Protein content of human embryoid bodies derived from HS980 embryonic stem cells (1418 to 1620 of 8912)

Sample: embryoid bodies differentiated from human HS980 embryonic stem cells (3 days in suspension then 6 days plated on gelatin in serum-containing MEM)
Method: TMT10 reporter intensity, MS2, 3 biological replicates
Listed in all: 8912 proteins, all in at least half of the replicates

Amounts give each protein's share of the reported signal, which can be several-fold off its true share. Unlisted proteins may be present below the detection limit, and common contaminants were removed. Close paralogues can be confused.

| rank | gene | name | abundance (%) |
| --- | --- | --- | --- |
| 1418 | ATP6V1E1 | V-type proton ATPase subunit E 1 | 0.019 |
| 1419 | HARS1 | Histidine--tRNA ligase, cytoplasmic | 0.019 |
| 1420 | RPL34 | Large ribosomal subunit protein eL34 | 0.019 |
| 1421 | NDC80 | Kinetochore protein NDC80 homolog | 0.019 |
| 1422 | TRIOBP | TRIO and F-actin-binding protein | 0.019 |
| 1423 | AP1M2 | AP-1 complex subunit mu-2 | 0.019 |
| 1424 | NUCKS1 | Nuclear ubiquitous casein and cyclin-dependent kinase substrate 1 | 0.019 |
| 1425 | NCAPG | Condensin complex subunit 3 | 0.019 |
| 1426 | GRPEL1 | GrpE protein homolog 1, mitochondrial | 0.019 |
| 1427 | TBL1XR1 | F-box-like/WD repeat-containing protein TBL1XR1 | 0.019 |
| 1428 | ARGLU1 | Arginine and glutamate-rich protein 1 | 0.019 |
| 1429 | RPN2 | Dolichyl-diphosphooligosaccharide--protein glycosyltransferase subunit 2 | 0.019 |
| 1430 | MCMBP | Mini-chromosome maintenance complex-binding protein | 0.019 |
| 1431 | USP28 | Ubiquitin carboxyl-terminal hydrolase 28 | 0.019 |
| 1432 | UBE2I | SUMO-conjugating enzyme UBC9 | 0.019 |
| 1433 | WAPL | Wings apart-like protein homolog | 0.019 |
| 1434 | FLOT2 | Flotillin-2 | 0.019 |
| 1435 | UBA3 | NEDD8-activating enzyme E1 catalytic subunit | 0.019 |
| 1436 | KIF23 | Kinesin-like protein KIF23 | 0.019 |
| 1437 | EXOC7 | Exocyst complex component 7 | 0.019 |
| 1438 | KPNA4 | Importin subunit alpha-3 | 0.019 |
| 1439 | CBR1 | Carbonyl reductase [NADPH] 1 | 0.018 |
| 1440 | ALDH1A1 | Aldehyde dehydrogenase 1A1 | 0.018 |
| 1441 | MYO5A | Unconventional myosin-Va | 0.018 |
| 1442 | SLC44A2 | Choline transporter-like protein 2 | 0.018 |
| 1443 | MMP2 | 72 kDa type IV collagenase | 0.018 |
| 1444 | ELOB | Elongin-B | 0.018 |
| 1445 | VBP1 | Prefoldin subunit 3 | 0.018 |
| 1446 | AQR | RNA helicase aquarius | 0.018 |
| 1447 | PPP6R3 | Serine/threonine-protein phosphatase 6 regulatory subunit 3 | 0.018 |
| 1448 | SQLE | Squalene monooxygenase | 0.018 |
| 1449 | EBNA1BP2 | Probable rRNA-processing protein EBP2 | 0.018 |
| 1450 | MLEC | Malectin | 0.018 |
| 1451 | NPLOC4 | Nuclear protein localization protein 4 homolog | 0.018 |
| 1452 | TMED10 | Transmembrane emp24 domain-containing protein 10 | 0.018 |
| 1453 | GTF2F2 | General transcription factor IIF subunit 2 | 0.018 |
| 1454 | VPS18 | Vacuolar protein sorting-associated protein 18 homolog | 0.018 |
| 1455 | PES1 | Pescadillo homolog | 0.018 |
| 1456 | PRRC2A | Protein PRRC2A | 0.018 |
| 1457 | DLAT | Dihydrolipoyllysine-residue acetyltransferase component of pyruvate dehydrogenase complex, mitochondrial | 0.018 |
| 1458 | RTRAF | RNA transcription, translation and transport factor protein | 0.018 |
| 1459 | DECR1 | 2,4-dienoyl-CoA reductase [(3E)-enoyl-CoA-producing], mitochondrial | 0.018 |
| 1460 | SLC25A11 | Mitochondrial 2-oxoglutarate/malate carrier protein | 0.018 |
| 1461 | UBASH3B | Ubiquitin-associated and SH3 domain-containing protein B | 0.018 |
| 1462 | PPAT | Amidophosphoribosyltransferase | 0.018 |
| 1463 | MCCC2 | Methylcrotonoyl-CoA carboxylase beta chain, mitochondrial | 0.018 |
| 1464 | PPP1R7 | Protein phosphatase 1 regulatory subunit 7 | 0.018 |
| 1465 | KIF1A | Kinesin-like protein KIF1A | 0.018 |
| 1466 | NANS | N-acetylneuraminate-9-phosphate synthase | 0.018 |
| 1467 | SLC4A1AP | Kanadaptin | 0.018 |
| 1468 | HNRNPH3 | Heterogeneous nuclear ribonucleoprotein H3 | 0.018 |
| 1469 | MYO1D | Unconventional myosin-Id | 0.018 |
| 1470 | SACM1L | Phosphatidylinositol-3-phosphatase SAC1 | 0.018 |
| 1471 | NAP1L1 | Nucleosome assembly protein 1-like 1 | 0.018 |
| 1472 | STX3 | Syntaxin-3 | 0.018 |
| 1473 | MMP14 | Matrix metalloproteinase-14 | 0.018 |
| 1474 | PICALM | Phosphatidylinositol-binding clathrin assembly protein | 0.018 |
| 1475 | CPVL | Probable serine carboxypeptidase CPVL | 0.018 |
| 1476 | RPL14 | Large ribosomal subunit protein eL14 | 0.018 |
| 1477 | VPS26A | Vacuolar protein sorting-associated protein 26A | 0.018 |
| 1478 | SNRPA1 | U2 small nuclear ribonucleoprotein A' | 0.018 |
| 1479 | RAB2A | Ras-related protein Rab-2A | 0.018 |
| 1480 | S100A13 | Protein S100-A13 | 0.018 |
| 1481 | EFL1 | Elongation factor-like GTPase 1 | 0.018 |
| 1482 | SAMHD1 | Deoxynucleoside triphosphate triphosphohydrolase SAMHD1 | 0.018 |
| 1483 | SYAP1 | Synapse-associated protein 1 | 0.018 |
| 1484 | PSMB7 | Proteasome subunit beta type-7 | 0.018 |
| 1485 | UBE4B | Ubiquitin conjugation factor E4 B | 0.018 |
| 1486 | ZCCHC8 | Zinc finger CCHC domain-containing protein 8 | 0.018 |
| 1487 | ATP5PO | ATP synthase peripheral stalk subunit OSCP, mitochondrial | 0.018 |
| 1488 | SDCBP | Syntenin-1 | 0.018 |
| 1489 | SHMT1 | Serine hydroxymethyltransferase, cytosolic | 0.018 |
| 1490 | PSMD8 | 26S proteasome non-ATPase regulatory subunit 8 | 0.018 |
| 1491 | EXOC4 | Exocyst complex component 4 | 0.018 |
| 1492 | WNK1 | Serine/threonine-protein kinase WNK1 | 0.018 |
| 1493 | QPRT | Nicotinate-nucleotide pyrophosphorylase [carboxylating] | 0.018 |
| 1494 | PCYT2 | Ethanolamine-phosphate cytidylyltransferase | 0.018 |
| 1495 | YWHAB | 14-3-3 protein beta/alpha | 0.018 |
| 1496 | SMARCD2 | SWI/SNF-related matrix-associated actin-dependent regulator of chromatin subfamily D member 2 | 0.018 |
| 1497 | PTPN13 | Tyrosine-protein phosphatase non-receptor type 13 | 0.018 |
| 1498 | RPL35A | Large ribosomal subunit protein eL33 | 0.018 |
| 1499 | NAV1 | Neuron navigator 1 | 0.018 |
| 1500 | NUP188 | Nucleoporin NUP188 | 0.018 |
| 1501 | HIP1 | Huntingtin-interacting protein 1 | 0.018 |
| 1502 | HMMR | Hyaluronan mediated motility receptor | 0.018 |
| 1503 | KANK1 | KN motif and ankyrin repeat domain-containing protein 1 | 0.018 |
| 1504 | SPECC1L | Cytospin-A | 0.018 |
| 1505 | SRI | Sorcin | 0.018 |
| 1506 | LMAN2 | Vesicular integral-membrane protein VIP36 | 0.018 |
| 1507 | TENM4 | Teneurin-4 | 0.018 |
| 1508 | PSMB2 | Proteasome subunit beta type-2 | 0.018 |
| 1509 | IQGAP3 | Ras GTPase-activating-like protein IQGAP3 | 0.018 |
| 1510 | PABPN1 | Polyadenylate-binding protein 2 | 0.018 |
| 1511 | CRMP1 | Dihydropyrimidinase-related protein 1 | 0.018 |
| 1512 | GRHL2 | Grainyhead-like protein 2 homolog | 0.018 |
| 1513 | PI4KA | Phosphatidylinositol 4-kinase alpha | 0.018 |
| 1514 | IST1 | IST1 homolog | 0.018 |
| 1515 | TBCD | Tubulin-specific chaperone D | 0.018 |
| 1516 | ITGB5 | Integrin beta-5 | 0.018 |
| 1517 | PC | Pyruvate carboxylase, mitochondrial | 0.018 |
| 1518 | DNAJB11 | DnaJ homolog subfamily B member 11 | 0.018 |
| 1519 | POLDIP3 | Polymerase delta-interacting protein 3 | 0.018 |
| 1520 | CPSF6 | Cleavage and polyadenylation specificity factor subunit 6 | 0.018 |
| 1521 | ANKHD1 | Ankyrin repeat and KH domain-containing protein 1 | 0.018 |
| 1522 | FBN1 | Fibrillin-1 | 0.018 |
| 1523 | GLA | Alpha-galactosidase A | 0.018 |
| 1524 | QRICH1 | Transcriptional regulator QRICH1 | 0.018 |
| 1525 | UPF2 | Regulator of nonsense transcripts 2 | 0.018 |
| 1526 | NMT1 | Glycylpeptide N-tetradecanoyltransferase 1 | 0.018 |
| 1527 | MID1 | E3 ubiquitin-protein ligase Midline-1 | 0.018 |
| 1528 | UTP15 | U3 small nucleolar RNA-associated protein 15 homolog | 0.018 |
| 1529 | INTS1 | Integrator complex subunit 1 | 0.018 |
| 1530 | PXN | Paxillin | 0.018 |
| 1531 | FAM107B | Protein FAM107B | 0.017 |
| 1532 | SRSF6 | Serine/arginine-rich splicing factor 6 | 0.017 |
| 1533 | GPS1 | COP9 signalosome complex subunit 1 | 0.017 |
| 1534 | SDHB | Succinate dehydrogenase [ubiquinone] iron-sulfur subunit, mitochondrial | 0.017 |
| 1535 | SNX1 | Sorting nexin-1 | 0.017 |
| 1536 | OXSR1 | Serine/threonine-protein kinase OSR1 | 0.017 |
| 1537 | THOC1 | THO complex subunit 1 | 0.017 |
| 1538 | CRABP2 | Cellular retinoic acid-binding protein 2 | 0.017 |
| 1539 | TRIM25 | E3 ubiquitin/ISG15 ligase TRIM25 | 0.017 |
| 1540 | DDX41 | Probable ATP-dependent RNA helicase DDX41 | 0.017 |
| 1541 | DNAJC9 | DnaJ homolog subfamily C member 9 | 0.017 |
| 1542 | SEC23B | Protein transport protein Sec23B | 0.017 |
| 1543 | PSMB5 | Proteasome subunit beta type-5 | 0.017 |
| 1544 | GALNT2 | Polypeptide N-acetylgalactosaminyltransferase 2 | 0.017 |
| 1545 | RBM34 | RNA-binding protein 34 | 0.017 |
| 1546 | PEPD | Xaa-Pro dipeptidase | 0.017 |
| 1547 | TNPO3 | Transportin-3 | 0.017 |
| 1548 | THYN1 | Thymocyte nuclear protein 1 | 0.017 |
| 1549 | SMARCC2 | SWI/SNF related BAF chromatin remodeling complex subunit C2 | 0.017 |
| 1550 | FARSA | Phenylalanine--tRNA ligase alpha subunit | 0.017 |
| 1551 | RBM27 | RNA-binding protein 27 | 0.017 |
| 1552 | PRXL2A | Peroxiredoxin-like 2A | 0.017 |
| 1553 | DDX6 | Probable ATP-dependent RNA helicase DDX6 | 0.017 |
| 1554 | BAIAP2 | BAR/IMD domain-containing adapter protein 2 | 0.017 |
| 1555 | RPS23 | Small ribosomal subunit protein uS12 | 0.017 |
| 1556 | LSS | Lanosterol synthase | 0.017 |
| 1557 | RPL36 | Large ribosomal subunit protein eL36 | 0.017 |
| 1558 | PTPN12 | Tyrosine-protein phosphatase non-receptor type 12 | 0.017 |
| 1559 | MARCKSL1 | MARCKS-related protein | 0.017 |
| 1560 | PPP6C | Serine/threonine-protein phosphatase 6 catalytic subunit | 0.017 |
| 1561 | ARPC4 | Actin-related protein 2/3 complex subunit 4 | 0.017 |
| 1562 | CBS | Cystathionine beta-synthase | 0.017 |
| 1563 | RAE1 | mRNA export factor RAE1 | 0.017 |
| 1564 | CTDP1 | RNA polymerase II subunit A C-terminal domain phosphatase | 0.017 |
| 1565 | ORC3 | Origin recognition complex subunit 3 | 0.017 |
| 1566 | TUBGCP2 | Gamma-tubulin complex component 2 | 0.017 |
| 1567 | PGRMC1 | Membrane-associated progesterone receptor component 1 | 0.017 |
| 1568 | HDAC6 | Protein deacetylase HDAC6 | 0.017 |
| 1569 | KIF2C | Kinesin-like protein KIF2C | 0.017 |
| 1570 | BCR | Breakpoint cluster region protein | 0.017 |
| 1571 | MBD3 | Methyl-CpG-binding domain protein 3 | 0.017 |
| 1572 | LRATD2 | Protein LRATD2 | 0.017 |
| 1573 | CXADR | Coxsackievirus and adenovirus receptor | 0.017 |
| 1574 | DDX50 | ATP-dependent RNA helicase DDX50 | 0.017 |
| 1575 | SORD | Sorbitol dehydrogenase | 0.017 |
| 1576 | ANPEP | Aminopeptidase N | 0.017 |
| 1577 | RTCA | RNA 3'-terminal phosphate cyclase | 0.017 |
| 1578 | RAB5C | Ras-related protein Rab-5C | 0.017 |
| 1579 | PWP2 | Periodic tryptophan protein 2 homolog | 0.017 |
| 1580 | ARHGEF1 | Rho guanine nucleotide exchange factor 1 | 0.017 |
| 1581 | COL18A1 | Collagen alpha-1(XVIII) chain | 0.017 |
| 1582 | ACADM | Medium-chain specific acyl-CoA dehydrogenase, mitochondrial | 0.017 |
| 1583 | CFDP1 | Craniofacial development protein 1 | 0.017 |
| 1584 | ZZEF1 | Zinc finger ZZ-type and EF-hand domain-containing protein 1 | 0.017 |
| 1585 | TJP3 | Tight junction protein ZO-3 | 0.017 |
| 1586 | DYNC1LI2 | Cytoplasmic dynein 1 light intermediate chain 2 | 0.017 |
| 1587 | WDR75 | WD repeat-containing protein 75 | 0.017 |
| 1588 | DBI | Acyl-CoA-binding protein | 0.017 |
| 1589 | GLRX3 | Glutaredoxin-3 | 0.017 |
| 1590 | SAFB2 | Scaffold attachment factor B2 | 0.017 |
| 1591 | H1-2 | Histone H1.2 | 0.017 |
| 1592 | RAP1B/RAP1BL | Ras-related protein Rap-1b | 0.017 |
| 1593 | ARID2 | AT-rich interactive domain-containing protein 2 | 0.017 |
| 1594 | MYO5B | Unconventional myosin-Vb | 0.017 |
| 1595 | RCN2 | Reticulocalbin-2 | 0.017 |
| 1596 | TXNDC5 | Thioredoxin domain-containing protein 5 | 0.017 |
| 1597 | CYB5R3 | NADH-cytochrome b5 reductase 3 | 0.017 |
| 1598 | RAD21 | Double-strand-break repair protein rad21 homolog | 0.017 |
| 1599 | IGFBP2 | Insulin-like growth factor-binding protein 2 | 0.017 |
| 1600 | ASMTL | Probable bifunctional dTTP/UTP pyrophosphatase/methyltransferase protein | 0.017 |
| 1601 | QDPR | Dihydropteridine reductase | 0.017 |
| 1602 | COX6C | Cytochrome c oxidase subunit 6C | 0.017 |
| 1603 | KPNA1 | Importin subunit alpha-5 | 0.017 |
| 1604 | TM9SF4 | Transmembrane 9 superfamily member 4 | 0.017 |
| 1605 | TARDBP | TAR DNA-binding protein 43 | 0.017 |
| 1606 | SH2D4A | SH2 domain-containing protein 4A | 0.017 |
| 1607 | FMNL2 | Formin-like protein 2 | 0.017 |
| 1608 | TRAPPC8 | Trafficking protein particle complex subunit 8 | 0.017 |
| 1609 | FTO | Alpha-ketoglutarate-dependent dioxygenase FTO | 0.017 |
| 1610 | ARHGAP17 | Rho GTPase-activating protein 17 | 0.017 |
| 1611 | ATP11C | Phospholipid-transporting ATPase IG | 0.017 |
| 1612 | PRDX5 | Peroxiredoxin-5, mitochondrial | 0.017 |
| 1613 | CSNK2A1/CSNK2A3 | Casein kinase II subunit alpha | 0.017 |
| 1614 | HSDL2 | Hydroxysteroid dehydrogenase-like protein 2 | 0.017 |
| 1615 | ESRP1 | Epithelial splicing regulatory protein 1 | 0.017 |
| 1616 | WDR33 | pre-mRNA 3' end processing protein WDR33 | 0.017 |
| 1617 | PSMD4 | 26S proteasome non-ATPase regulatory subunit 4 | 0.017 |
| 1618 | AKT2 | RAC-beta serine/threonine-protein kinase | 0.017 |
| 1619 | PDCD4 | Programmed cell death protein 4 | 0.017 |
| 1620 | PCM1 | Pericentriolar material 1 protein | 0.017 |